BioID2 proximity labelling around SKI in primary human cardiac fibroblasts

Primary cardiac fibroblasts grown from heart tissue discarded during coronary bypass surgery were infected with adenovirus expressing SKI fused to the BioID2 biotin ligase. The ligase biotinylates proteins that come near the bait, and these were captured on streptavidin beads. Pull-downs from cells expressing BioID2 alone serve as the background control. SKI is a nuclear co-repressor best known for inhibiting TGF-β/SMAD signalling, and here it was studied for a possible link to the Hippo pathway effector TAZ.

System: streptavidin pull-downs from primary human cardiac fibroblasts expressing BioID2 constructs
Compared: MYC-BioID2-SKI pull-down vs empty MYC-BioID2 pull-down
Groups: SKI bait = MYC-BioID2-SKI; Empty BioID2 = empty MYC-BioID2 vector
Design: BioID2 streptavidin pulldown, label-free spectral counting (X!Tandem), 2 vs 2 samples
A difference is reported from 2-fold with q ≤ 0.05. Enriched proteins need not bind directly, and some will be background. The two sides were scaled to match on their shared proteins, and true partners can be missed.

Of 833 proteins tested, 1 was enriched.

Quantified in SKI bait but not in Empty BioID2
SKI (Ski oncogene) [P12755]: 2/2 replicates.

The SKI bait itself stands out clearly against the BioID2-only background, but no other protein passes the cut-off. That means no proximal partners of SKI could be distinguished from ligase background at this depth. Proteins found near SKI by other methods, such as LIMD1 by immunoblotting, should not be read as excluded.